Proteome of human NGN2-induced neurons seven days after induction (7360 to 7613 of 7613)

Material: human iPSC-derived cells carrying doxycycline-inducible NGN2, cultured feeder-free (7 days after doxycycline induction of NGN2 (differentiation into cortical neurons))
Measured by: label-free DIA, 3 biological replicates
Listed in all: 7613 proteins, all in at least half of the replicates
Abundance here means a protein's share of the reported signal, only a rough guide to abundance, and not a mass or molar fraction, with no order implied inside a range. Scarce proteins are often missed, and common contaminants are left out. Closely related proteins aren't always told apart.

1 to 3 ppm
ADCY5 (Adenylate cyclase type 5) [O95622]; ADSS1 (Adenylosuccinate synthetase isozyme 1) [Q8N142]; AKT1S1 (Proline-rich AKT1 substrate 1) [Q96B36]; AMOTL2 (Angiomotin-like protein 2) [Q9Y2J4]; ANKRD11 (Ankyrin repeat domain-containing protein 11) [Q6UB99]; ANKRD39 (Ankyrin repeat domain-containing protein 39) [Q53RE8]; ANKRD40 (Ankyrin repeat domain-containing protein 40) [Q6AI12]; AP1G2 (AP-1 complex subunit gamma-like 2) [O75843]; AP1M2 (AP-1 complex subunit mu-2) [Q9Y6Q5]; ARHGAP26 (Rho GTPase-activating protein 26) [Q9UNA1]; ARHGEF16 (Rho guanine nucleotide exchange factor 16) [Q5VV41]; ATP13A3 (Polyamine-transporting ATPase 13A3) [Q9H7F0]; BICRA (BRD4-interacting chromatin-remodeling complex-associated protein) [Q9NZM4]; BTBD8 (BTB/POZ domain-containing protein 8) [Q5XKL5]; C3orf33 (Protein C3orf33) [Q6P1S2].
CDKN2D (Cyclin-dependent kinase 4 inhibitor D) [P55273]; CEP131 (Centrosomal protein of 131 kDa) [Q9UPN4]; CHFR (E3 ubiquitin-protein ligase CHFR) [Q96EP1]; CHTF18 (Chromosome transmission fidelity protein 18 homolog) [Q8WVB6]; COL6A2 (Collagen alpha-2(VI) chain) [P12110]; DESI2 (Deubiquitinase DESI2) [Q9BSY9]; DGKD (Diacylglycerol kinase delta) [Q16760]; DNAJB9 (DnaJ homolog subfamily B member 9) [Q9UBS3]; DPAGT1 (UDP-N-acetylglucosamine--dolichyl-phosphate N-acetylglucosaminephosphotransferase) [Q9H3H5]; DRAM2 (DNA damage-regulated autophagy modulator protein 2) [Q6UX65]; EFNB1 (Ephrin-B1) [P98172]; ELP5 (Elongator complex protein 5) [Q8TE02]; FAM13A (Protein FAM13A) [O94988]; FAM241A (Uncharacterized protein FAM241A) [Q8N8J7]; FBXL17 (F-box/LRR-repeat protein 17) [Q9UF56].
FGD6 (FYVE, RhoGEF and PH domain-containing protein 6) [Q6ZV73]; FRAS1 (Extracellular matrix organizing protein FRAS1) [Q86XX4]; GABRB3 (Gamma-aminobutyric acid receptor subunit beta-3) [P28472]; GATAD1 (GATA zinc finger domain-containing protein 1) [Q8WUU5]; GGNBP2 (Gametogenetin-binding protein 2) [Q9H3C7]; GJA1 (Gap junction alpha-1 protein) [P17302]; GNG5 (Guanine nucleotide-binding protein G(I)/G(S)/G(O) subunit gamma-5) [P63218]; HMBOX1 (Homeobox-containing protein 1) [Q6NT76]; IFT20 (Intraflagellar transport protein 20 homolog) [Q8IY31]; IQSEC3 (IQ motif and SEC7 domain-containing protein 3) [Q9UPP2]; JAG1 (Protein jagged-1) [P78504]; JOSD1 (Josephin-1) [Q15040]; JPH1 (Junctophilin-1) [Q9HDC5]; KANK1 (KN motif and ankyrin repeat domain-containing protein 1) [Q14678]; KAT6B (Histone acetyltransferase KAT6B) [Q8WYB5].
KATNBL1 (KATNB1-like protein 1) [Q9H079]; KCTD3 (BTB/POZ domain-containing protein KCTD3) [Q9Y597]; KDM4C (Lysine-specific demethylase 4C) [Q9H3R0]; KIAA1958 (Uncharacterized protein KIAA1958) [Q8N8K9]; KIF16B (Kinesin-like protein KIF16B) [Q96L93]; KIF3C (Kinesin-like protein KIF3C) [O14782]; LAMA1 (Laminin subunit alpha-1) [P25391]; LMTK2 (Serine/threonine-protein kinase LMTK2) [Q8IWU2]; LRRC8B (Volume-regulated anion channel subunit LRRC8B) [Q6P9F7]; LZTS3 (Leucine zipper putative tumor suppressor 3) [O60299]; MAP3K13 (Mitogen-activated protein kinase kinase kinase 13) [O43283]; MITD1 (MIT domain-containing protein 1) [Q8WV92]; MLLT3 (Protein AF-9) [P42568]; NDC80 (Kinetochore protein NDC80 homolog) [O14777]; NEDD1 (Protein NEDD1) [Q8NHV4].
NHSL3 (NHS-like protein 3) [Q9P206]; NKAPD1 (Uncharacterized protein NKAPD1) [Q6ZUT1]; NPRL2 (GATOR1 complex protein NPRL2) [Q8WTW4]; ODF2 (Outer dense fiber protein 2) [Q5BJF6]; PBK (Lymphokine-activated killer T-cell-originated protein kinase) [Q96KB5]; PCDH10 (Protocadherin-10) [Q9P2E7]; PCGF3 (Polycomb group RING finger protein 3) [Q3KNV8]; PDCD7 (Programmed cell death protein 7) [Q8N8D1]; PGGHG (Protein-glucosylgalactosylhydroxylysine glucosidase) [Q32M88]; PHF20 (PHD finger protein 20) [Q9BVI0]; PRDM10 (PR domain zinc finger protein 10) [Q9NQV6]; PRSS23 (Serine protease 23) [O95084]; R3HDM1 (R3H domain-containing protein 1) [Q15032]; R3HDM2 (R3H domain-containing protein 2) [Q9Y2K5]; RALGDS (Ral guanine nucleotide dissociation stimulator) [Q12967].
RASSF5 (Ras association domain-containing protein 5) [Q8WWW0]; RHOBTB3 (Rho-related BTB domain-containing protein 3) [O94955]; RNF10 (E3 ubiquitin-protein ligase RNF10) [Q8N5U6]; SATB1 (DNA-binding protein SATB1) [Q01826]; SFRP2 (Secreted frizzled-related protein 2) [Q96HF1]; SGSM2 (Small G protein signaling modulator 2) [O43147]; SIPA1 (Signal-induced proliferation-associated protein 1) [Q96FS4]; SLC4A4 (Electrogenic sodium bicarbonate cotransporter 1) [Q9Y6R1]; SOBP (Sine oculis-binding protein homolog) [A7XYQ1]; SP2 (Transcription factor Sp2) [Q02086]; SPINT2 (Kunitz-type protease inhibitor 2) [O43291]; STN1 (CST complex subunit STN1) [Q9H668]; TANC1 (Protein TANC1) [Q9C0D5]; TENT2 (Poly(A) RNA polymerase GLD2) [Q6PIY7]; TIAM1 (Rho guanine nucleotide exchange factor TIAM1) [Q13009].
TIMELESS (Protein timeless homolog) [Q9UNS1]; TPGS1 (Tubulin polyglutamylase complex subunit 1) [Q6ZTW0]; TRIM56 (E3 ubiquitin-protein ligase TRIM56) [Q9BRZ2]; TUBGCP5 (Gamma-tubulin complex component 5) [Q96RT8]; UIMC1 (BRCA1-A complex subunit RAP80) [Q96RL1]; USP40 (Ubiquitin carboxyl-terminal hydrolase 40) [Q9NVE5]; USP6NL (USP6 N-terminal-like protein) [Q92738]; XYLT2 (Xylosyltransferase 2) [Q9H1B5]; ZFAND3 (AN1-type zinc finger protein 3) [Q9H8U3]; ZFHX2 (Zinc finger homeobox protein 2) [Q9C0A1]; ZNF460 (Zinc finger protein 460) [Q14592]; ZNF660 (Zinc finger protein 660) [Q6AZW8]; ZNF691 (Zinc finger protein 691) [Q5VV52]; ZNF770 (Zinc finger protein 770) [Q6IQ21]; ZSCAN21 (Zinc finger and SCAN domain-containing protein 21) [Q9Y5A6].

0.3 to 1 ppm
AASDH (Beta-alanine-activating enzyme) [Q4L235]; AGFG2 (Arf-GAP domain and FG repeat-containing protein 2) [O95081]; AKAP6 (A-kinase anchor protein 6) [Q13023]; ALG14 (UDP-N-acetylglucosamine transferase subunit ALG14) [Q96F25]; AMIGO3 (Amphoterin-induced protein 3) [Q86WK7]; ANTXR1 (Anthrax toxin receptor 1) [Q9H6X2]; ARMCX4 (Armadillo repeat-containing X-linked protein 4) [Q5H9R4]; ARNT2 (Aryl hydrocarbon receptor nuclear translocator 2) [Q9HBZ2]; ATAD2 (ATPase family AAA domain-containing protein 2) [Q6PL18]; ATP13A2 (Polyamine-transporting ATPase 13A2) [Q9NQ11]; ATP5IF1 (ATPase inhibitor, mitochondrial) [Q9UII2]; B3GALT1 (Beta-1,3-galactosyltransferase 1) [Q9Y5Z6]; BDP1 (Transcription factor TFIIIB component B'' homolog) [A6H8Y1]; BLOC1S5 (Biogenesis of lysosome-related organelles complex 1 subunit 5) [Q8TDH9]; BMPR1A (Bone morphogenetic protein receptor type-1A) [P36894]; CAPN15 (Calpain-15) [O75808]; CCND2 (G1/S-specific cyclin-D2) [P30279]; CDK4 (Cyclin-dependent kinase 4) [P11802]; CDK5RAP2 (CDK5 regulatory subunit-associated protein 2) [Q96SN8]; CDK8 (Cyclin-dependent kinase 8) [P49336]; CDKN2A (Cyclin-dependent kinase inhibitor 2A) [P42771].
CENPH (Centromere protein H) [Q9H3R5]; CEP250 (Centrosome-associated protein CEP250) [Q9BV73]; CEP68 (Centrosomal protein of 68 kDa) [Q76N32]; CNTN5 (Contactin-5) [O94779]; COA4 (Cytochrome c oxidase assembly factor 4 homolog, mitochondrial) [Q9NYJ1]; CRIPT (Cysteine-rich PDZ-binding protein) [Q9P021]; CUEDC1 (CUE domain-containing protein 1) [Q9NWM3]; DENND6A (Protein DENND6A) [Q8IWF6]; DLGAP1 (Disks large-associated protein 1) [O14490]; DNAAF2 (Protein kintoun) [Q9NVR5]; DNAJC12 (DnaJ homolog subfamily C member 12) [Q9UKB3]; DTX2 (Probable E3 ubiquitin-protein ligase DTX2) [Q86UW9]; EME1 (Structure-specific endonuclease subunit EME1) [Q96AY2]; ENTPD4 (Ectonucleoside triphosphate diphosphohydrolase 4) [Q9Y227]; ERCC8 (DNA excision repair protein ERCC-8) [Q13216]; FEZ2 (Fasciculation and elongation protein zeta-2) [Q9UHY8]; FPGS (Folylpolyglutamate synthase, mitochondrial) [Q05932]; GDF11 (Growth/differentiation factor 11) [O95390]; GZF1 (GDNF-inducible zinc finger protein 1) [Q9H116]; HCN2 (Potassium/sodium hyperpolarization-activated cyclic nucleotide-gated channel 2) [Q9UL51]; HDAC9 (Histone deacetylase 9) [Q9UKV0].
HMGCLL1 (3-hydroxy-3-methylglutaryl-CoA lyase, cytoplasmic) [Q8TB92]; HNMT (Histamine N-methyltransferase) [P50135]; HYAL2 (Hyaluronidase-2) [Q12891]; INO80B (INO80 complex subunit B) [Q9C086]; ITPKB (Inositol-trisphosphate 3-kinase B) [P27987]; JADE3 (Protein Jade-3) [Q92613]; JAG2 (Protein jagged-2) [Q9Y219]; JARID2 (Protein Jumonji) [Q92833]; KANSL2 (KAT8 regulatory NSL complex subunit 2) [Q9H9L4]; KIF14 (Kinesin-like protein KIF14) [Q15058]; KIF4A (Chromosome-associated kinesin KIF4A) [O95239]; KIF7 (Kinesin-like protein KIF7) [Q2M1P5]; LIN9 (Protein lin-9 homolog) [Q5TKA1]; LMCD1 (LIM and cysteine-rich domains protein 1) [Q9NZU5]; LRP1B (Low-density lipoprotein receptor-related protein 1B) [Q9NZR2]; LSM11 (U7 snRNA-associated Sm-like protein LSm11) [P83369]; MAP3K10 (Mitogen-activated protein kinase kinase kinase 10) [Q02779]; MAPK11 (Mitogen-activated protein kinase 11) [Q15759]; MAPKAPK3 (MAP kinase-activated protein kinase 3) [Q16644]; MATCAP1 (Microtubule-associated tyrosine carboxypeptidase 1) [Q68EN5]; MLX (Max-like protein X) [Q9UH92].
MPLKIP (M-phase-specific PLK1-interacting protein) [Q8TAP9]; MTMR8 (Phosphatidylinositol-3,5-bisphosphate 3-phosphatase MTMR8) [Q96EF0]; MUS81 (Structure-specific endonuclease subunit MUS81) [Q96NY9]; MYSM1 (Deubiquitinase MYSM1) [Q5VVJ2]; NDE1 (Nuclear distribution protein nudE homolog 1) [Q9NXR1]; NDNF (Protein NDNF) [Q8TB73]; NHERF2 (Na(+)/H(+) exchange regulatory cofactor NHE-RF2) [Q15599]; NMNAT3 (Nicotinamide/nicotinic acid mononucleotide adenylyltransferase 3) [Q96T66]; NSRP1 (Nuclear speckle splicing regulatory protein 1) [Q9H0G5]; NUF2 (Kinetochore protein Nuf2) [Q9BZD4]; OGFOD2 (2-oxoglutarate and iron-dependent oxygenase domain-containing protein 2) [Q6N063]; PACSIN3 (Protein kinase C and casein kinase substrate in neurons protein 3) [Q9UKS6]; PALS1 (Protein PALS1) [Q8N3R9]; PDSS1 (All trans-polyprenyl-diphosphate synthase PDSS1) [Q5T2R2]; PGBD1 (PiggyBac transposable element-derived protein 1) [Q96JS3]; PI4K2B (Phosphatidylinositol 4-kinase type 2-beta) [Q8TCG2]; PKNOX1 (Homeobox protein PKNOX1) [P55347]; PKNOX2 (Homeobox protein PKNOX2) [Q96KN3]; PKP1 (Plakophilin-1) [Q13835]; PLEKHF2 (Pleckstrin homology domain-containing family F member 2) [Q9H8W4]; PRDM14 (PR domain zinc finger protein 14) [Q9GZV8].
PRKD1 (Serine/threonine-protein kinase D1) [Q15139]; PRUNE2 (Protein prune homolog 2) [Q8WUY3]; PTGIS (Prostacyclin synthase) [Q16647]; PTOV1 (Prostate tumor-overexpressed gene 1 protein) [Q86YD1]; PTPRK (Receptor-type tyrosine-protein phosphatase kappa) [Q15262]; PTPRN2 (Receptor-type tyrosine-protein phosphatase N2) [Q92932]; RAB11FIP1 (Rab11 family-interacting protein 1) [Q6WKZ4]; RACGAP1 (Rac GTPase-activating protein 1) [Q9H0H5]; RADX (RPA-related protein RADX) [Q6NSI4]; RBM41 (RNA-binding protein 41) [Q96IZ5]; RCE1 (CAAX prenyl protease 2) [Q9Y256]; RFX5 (DNA-binding protein RFX5) [P48382]; RGS3 (Regulator of G-protein signaling 3) [P49796]; RLIG1 (RNA ligase 1) [Q8N999]; RREB1 (Ras-responsive element-binding protein 1) [Q92766]; RWDD3 (RWD domain-containing protein 3) [Q9Y3V2]; SAMD11 (Sterile alpha motif domain-containing protein 11) [Q96NU1]; SASH1 (SAM and SH3 domain-containing protein 1) [O94885]; SEMA4F (Semaphorin-4F) [O95754]; SGCB (Beta-sarcoglycan) [Q16585]; SHKBP1 (SH3KBP1-binding protein 1) [Q8TBC3].
SLC7A14 (Solute carrier family 7 member 14) [Q8TBB6]; SNAPC3 (snRNA-activating protein complex subunit 3) [Q92966]; SORL1 (Sortilin-related receptor) [Q92673]; TAOK3 (Serine/threonine-protein kinase TAO3) [Q9H2K8]; TIMP4 (Metalloproteinase inhibitor 4) [Q99727]; TMEM263 (Transmembrane protein 263) [Q8WUH6]; TPCN1 (Two pore channel protein 1) [Q9ULQ1]; TRDMT1 (tRNA (cytosine(38)-C(5))-methyltransferase) [O14717]; TRIM59 (Tripartite motif-containing protein 59) [Q8IWR1]; TWSG1 (Twisted gastrulation protein homolog 1) [Q9GZX9]; UBXN2A (UBX domain-containing protein 2A) [P68543]; USP42 (Ubiquitin carboxyl-terminal hydrolase 42) [Q9H9J4]; VCPKMT (Protein N-lysine methyltransferase METTL21D) [Q9H867]; ZBED1 (E3 SUMO-protein ligase ZBED1) [O96006]; ZBTB40 (Zinc finger and BTB domain-containing protein 40) [Q9NUA8]; ZC3H10 (Zinc finger CCCH domain-containing protein 10) [Q96K80]; ZC3H3 (Zinc finger CCCH domain-containing protein 3) [Q8IXZ2]; ZDHHC2 (Palmitoyltransferase ZDHHC2) [Q9UIJ5]; ZEB2 (Zinc finger E-box-binding homeobox 2) [O60315]; ZFP90 (Zinc finger protein 90 homolog) [Q8TF47]; ZKSCAN5 (Zinc finger protein with KRAB and SCAN domains 5) [Q9Y2L8].
ZNF131 (Zinc finger protein 131) [P52739]; ZNF141 (Zinc finger protein 141) [Q15928]; ZNF148 (Zinc finger protein 148) [Q9UQR1]; ZNF160 (Zinc finger protein 160) [Q9HCG1]; ZNF185 (Zinc finger protein 185) [O15231]; ZNF205 (Transcriptional repressor RHIT) [O95201]; ZNF407 (Zinc finger protein 407) [Q9C0G0]; ZNF480 (Zinc finger protein 480) [Q8WV37]; ZNF623 (Zinc finger protein 623) [O75123]; ZNF646 (Zinc finger protein 646) [O15015]; ZNF655 (Zinc finger protein 655) [Q8N720]; ZNF808 (Zinc finger protein 808) [Q8N4W9]; ZNF84 (Zinc finger protein 84) [P51523]; ZNF93 (Zinc finger protein 93) [P35789]; ZSCAN25 (Zinc finger and SCAN domain-containing protein 25) [Q6NSZ9].

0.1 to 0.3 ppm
ADAT2 (tRNA-specific adenosine deaminase 2) [Q7Z6V5]; ADPRH (ADP-ribosylhydrolase ARH1) [P54922]; ATP8B1 (Phospholipid-transporting ATPase IC) [O43520]; NCOA4 (Nuclear receptor coactivator 4) [Q13772]; PTPN6 (Tyrosine-protein phosphatase non-receptor type 6) [P29350]; ZHX2 (Zinc fingers and homeoboxes protein 2) [Q9Y6X8]; ZNF184 (Zinc finger protein 184) [Q99676]; ZNF250 (Zinc finger protein 250) [P15622].